== 4-O-(3'-O-alpha-D-Glucopyranosyl)caffeoylquinic acid ==

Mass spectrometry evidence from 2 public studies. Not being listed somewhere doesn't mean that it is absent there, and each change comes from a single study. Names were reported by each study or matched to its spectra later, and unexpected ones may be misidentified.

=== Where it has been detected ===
- fruit (Eriobotrya japonica) [1 study]
- fruit (Prunus armeniaca) [1 study]

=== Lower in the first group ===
- fruit flesh of loquat cultivars; white-fleshed vs orange-fleshed cultivars: 2-fold (n=7)